# PE 18:0_22:6

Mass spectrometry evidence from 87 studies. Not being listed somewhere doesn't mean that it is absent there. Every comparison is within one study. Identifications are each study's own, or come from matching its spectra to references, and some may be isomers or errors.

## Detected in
blood plasma (Homo sapiens) [12 studies]
liver (Mus musculus) [7 studies]
blood plasma (Mus musculus) [7 studies]
heart (Mus musculus) [4 studies]
A549 cells (Homo sapiens) [2 studies]
left ventricle (Homo sapiens) [2 studies]
MDA-MB-231 cells (Homo sapiens) [2 studies]
Hep3B cells (Homo sapiens) [2 studies]
brain (Mus musculus) [2 studies]
ear skin (Mus musculus) [2 studies]
feces (Mus musculus) [2 studies]
bone marrow-derived macrophages (Mus musculus) [2 studies]
basal ganglia (Mus musculus) [2 studies]
cerebellum (Mus musculus) [2 studies]
cerebral cortex (Mus musculus) [2 studies]
hippocampus (Mus musculus) [2 studies]
hypothalamus (Mus musculus) [2 studies]
medulla (Mus musculus) [2 studies]
midbrain (Mus musculus) [2 studies]
olfactory bulb (Mus musculus) [2 studies]
pons (Mus musculus) [2 studies]
thalamus (Mus musculus) [2 studies]
CD8+ T cells (Mus musculus) [2 studies]
right ventricle (Ovis aries) [2 studies]
1771 cells (Canis lupus familiaris) [1 study]
17CM98 cells (Canis lupus familiaris) [1 study]
Abram cells (Canis lupus familiaris) [1 study]
Bliley cells (Canis lupus familiaris) [1 study]
C2 cells (Canis lupus familiaris) [1 study]
CML10C2 cells (Canis lupus familiaris) [1 study]
CML6M cells (Canis lupus familiaris) [1 study]
CMT12 cells (Canis lupus familiaris) [1 study]
CMT27 cells (Canis lupus familiaris) [1 study]
CTAC cells (Canis lupus familiaris) [1 study]
Cindy-HSA cells (Canis lupus familiaris) [1 study]
D17 cells (Canis lupus familiaris) [1 study]
DH82 cells (Canis lupus familiaris) [1 study]
Den-HSA cells (Canis lupus familiaris) [1 study]
Gracie cells (Canis lupus familiaris) [1 study]
HMPOS cells (Canis lupus familiaris) [1 study]
Jones cells (Canis lupus familiaris) [1 study]
Kinsey cells (Canis lupus familiaris) [1 study]
McKinley cells (Canis lupus familiaris) [1 study]
Moresco cells (Canis lupus familiaris) [1 study]
Nike cells (Canis lupus familiaris) [1 study]
OS24 cells (Canis lupus familiaris) [1 study]
OSA8 cells (Canis lupus familiaris) [1 study]
PARKS cells (Canis lupus familiaris) [1 study]
SB cells (Canis lupus familiaris) [1 study]
STSA-1 cells (Canis lupus familiaris) [1 study]
Tyler1 cells (Canis lupus familiaris) [1 study]
Tyler2 cells (Canis lupus familiaris) [1 study]
Yamane cells (Canis lupus familiaris) [1 study]
skeletal muscle (Danio rerio) [1 study]
whole body (Haemonchus contortus) [1 study]
HEK293 cells (Homo sapiens) [1 study]
dried blood spots (Homo sapiens) [1 study]
blood serum (Homo sapiens) [1 study]
K562 cells (Homo sapiens) [1 study]
iPSC-derived cardiomyocytes (Homo sapiens) [1 study]
tongue (Homo sapiens) [1 study]
breast milk (Homo sapiens) [1 study]
subcutaneous adipose tissue (Homo sapiens) [1 study]
visceral adipose tissue (Homo sapiens) [1 study]
A375 cells (Homo sapiens) [1 study]
A549 cells (Homo sapiens with Rickettsia parkeri) [1 study]
umbilical cord blood plasma (Homo sapiens) [1 study]
HCT116 spheroids (Homo sapiens) [1 study]
HT-29 spheroids (Homo sapiens) [1 study]
U2OS cells (Homo sapiens) [1 study]
MCF-7 cells (Homo sapiens) [1 study]
T-47D cells (Homo sapiens) [1 study]
MIA PaCa-2 cells (Homo sapiens) [1 study]
PANC-1 cells (Homo sapiens) [1 study]
RCC4 cells (Homo sapiens) [1 study]
dorsolateral prefrontal cortex (Homo sapiens) [1 study]
HT-1080 cells (Homo sapiens) [1 study]
glioblastoma stem cells (Homo sapiens) [1 study]
MCF10A cells (Homo sapiens) [1 study]
brain (Mesocricetus auratus) [1 study]
C2C12 cells (Mus musculus) [1 study]
adrenal gland (Mus musculus) [1 study]
brown adipose tissue (Mus musculus) [1 study]
eye (Mus musculus) [1 study]
kidney (Mus musculus) [1 study]
skeletal muscle (Mus musculus) [1 study]
small intestine (Mus musculus) [1 study]
testis (Mus musculus) [1 study]
white adipose tissue (Mus musculus) [1 study]
retina (Mus musculus) [1 study]
embryonic fibroblasts (Mus musculus) [1 study]
lung airways (Mus musculus) [1 study]
lung (Mus musculus) [1 study]
lung (Mus musculus with Mycobacterium tuberculosis) [1 study]
adipose tissue (Mus musculus) [1 study]
inguinal adipose tissue (Mus musculus) [1 study]
perigonadal adipose tissue (Mus musculus) [1 study]
KPC cells (Mus musculus) [1 study]
tumor allograft (Mus musculus) [1 study]
bone marrow myeloid cells (Mus musculus) [1 study]
heart ventricle (Mus musculus) [1 study]
liver tumor (Mus musculus) [1 study]
pancreatic tumor cancer cells (Mus musculus) [1 study]
blood serum (Mus musculus) [1 study]
spleen (Myotis lucifugus) [1 study]
spleen (Myotis lucifugus with Pseudogymnoascus destructans) [1 study]
white adipose tissue (Myotis lucifugus) [1 study]
leaf (Ocimum basilicum) [1 study]
blood serum (Rattus norvegicus) [1 study]
blood plasma (Rattus norvegicus) [1 study]
gastrocnemius muscle (Rattus norvegicus) [1 study]
heart (Rattus norvegicus) [1 study]
kidney (Rattus norvegicus) [1 study]
lung (Rattus norvegicus) [1 study]
liver (Rattus norvegicus) [1 study]
brown adipose tissue (Rattus norvegicus) [1 study]
white adipose tissue (Rattus norvegicus) [1 study]
optic chiasm (Xenopus laevis) [1 study]
optic tectum (Xenopus laevis) [1 study]

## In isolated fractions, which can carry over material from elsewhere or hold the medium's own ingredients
skeletal muscle, mitochondria (Homo sapiens) [1 study]
endothelial cells, extracellular vesicles (Mus musculus) [1 study]
heart, mitochondria (Mus musculus) [1 study]
skeletal muscle, mitochondria (Mus musculus) [1 study]
kidney cortex, mitochondria (Rattus norvegicus) [1 study]

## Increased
streptozotocin-induced diabetes (16 weeks) vs non-diabetic vehicle [blood plasma of adult male FVB/NJ mice]: 2× (n=6)
acetylated LDL preload vs untreated [bone marrow-derived macrophages from male C57BL/6J mice]: 2.4× (n=4)
TLR3 ligand (48 h) vs untreated [bone marrow-derived macrophages from male C57BL/6J mice]: 2.4× (n=4)
TLR4 ligand (48 h) vs untreated [bone marrow-derived macrophages from male C57BL/6J mice]: 2.3× (n=4)
TLR9 ligand (48 h) vs untreated [bone marrow-derived macrophages from male C57BL/6J mice]: 1.5× (n=4)
TLR3 ligand (48 h) vs no ligand, both preloaded with acetylated LDL [bone marrow-derived macrophages from male C57BL/6J mice]: 1.8× (n=4)
TLR3 ligand (24 h) vs untreated [bone marrow-derived macrophages differentiated in culture from C57BL/6J mice]: 1.7× (n=4)
TLR4 ligand (24 h) vs untreated [bone marrow-derived macrophages differentiated in culture from C57BL/6J mice]: 1.8× (n=4)
TLR7 ligand (24 h) vs untreated [bone marrow-derived macrophages differentiated in culture from C57BL/6J mice]: 1.6× (n=4)
TLR9 ligand (24 h) vs untreated [bone marrow-derived macrophages differentiated in culture from C57BL/6J mice]: 1.7× (n=4); this study has 3 more such comparisons
TLR3 ligand (48 h) vs untreated, wild type [bone marrow-derived macrophages from C57BL/6J mice]: 2.3× (n=3)
TLR4 ligand (48 h) vs untreated, wild type [bone marrow-derived macrophages from C57BL/6J mice]: 2.7× (n=4)
TLR2 ligand (48 h) vs untreated, TRIF knockout [bone marrow-derived macrophages from C57BL/6J mice]: 1.7× (n=4)
TLR3 ligand (48 h) vs untreated, TRIF knockout [bone marrow-derived macrophages from C57BL/6J mice]: 2.1× (n=4)
TLR3 ligand (48 h) vs untreated [bone marrow-derived macrophages from C57BL/6J mice]: 2.2× (n=4)
TLR4 ligand (48 h) vs untreated [bone marrow-derived macrophages from C57BL/6J mice]: 2.6× (n=4)
TLR7 ligand (48 h) vs untreated [bone marrow-derived macrophages from C57BL/6J mice]: 1.6× (n=4)
TLR9 ligand (48 h) vs untreated [bone marrow-derived macrophages from C57BL/6J mice]: 1.6× (n=4)
TLR4 ligand (48 h) vs untreated, in MyD88 knockout [bone marrow-derived macrophages from C57BL/6J mice]: 2.6× (n=4)
interferon-beta vs untreated [bone marrow-derived macrophages from C57BL/6J mice, wild-type]: 1.7× (n=4)
interferon-gamma vs untreated [bone marrow-derived macrophages from C57BL/6J mice, wild-type]: 1.7× (n=4)
TLR3 ligand vs untreated [bone marrow-derived macrophages from C57BL/6J mice, wild-type]: 2.8× (n=4)
TLR4 ligand vs untreated [bone marrow-derived macrophages from C57BL/6J mice, wild-type]: 2× (n=4); this study has 2 more such comparisons
LPS plus IFNγ vs untreated [bone marrow-derived macrophages from mice]: 1.7× (n=4)
phosphoethanolamine (1 day) vs control medium [activated OT-I CD8+ T cells from mice expanded in culture]: 2.1× (n=5)
phosphoethanolamine (3 days) vs control medium [activated OT-I CD8+ T cells from mice expanded in culture]: 1.7× (n=5)
outer layer of 3D spheroid vs 2D monolayer [human HCT 116 colon carcinoma cells]: 1.6× (n=4)
12 weeks after Mycobacterium tuberculosis infection vs uninfected [lung of adult female BALB/c mice]: 1.6× (n=5)
giredestrant (14 days) vs DMSO [human MCF-7 breast cancer cells]: 1.9× (n=4)

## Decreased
dnPI3K transgene (homozygous) vs non-transgenic, females [atria of approximately 20-week-old female FVB/N mice]: 1.5× (n=10)
swim training (4 weeks) vs non-swimming [blood plasma of adult male FVB/N mice]: 1.6× (n=6)
8 weeks of endurance training vs sedentary control [blood plasma of adult male F344 rats]: 1.6× (n=5)
alkylglycerol diet vs standard chow, in dilated cardiomyopathy [blood plasma of 26-week-old female mice]: 1.6× (n=7)
alkylglycerol diet vs standard chow, in non-transgenic mice [blood plasma of 26-week-old female mice]: 2.6× (n=11)
pancreatic cancer vs healthy [human blood plasma]: 1.7× (n=104)
cerulenin (IC50, 48 h) vs control [human HCT 116 colorectal cancer spheroids]: 1.5× (n=5)
Fads2 knockout vs wild type [liver of 8-10 week old male C57BL/6J mice]: 1.6× (n=3)
palbociclib (200 nM, 7 days) vs DMSO [human MCF-7 breast cancer cells]: 1.6× (n=4)
Zeb1 stable knockdown vs shCtrl control [human MDA-MB-231 breast cancer cells]: 6× (n=9)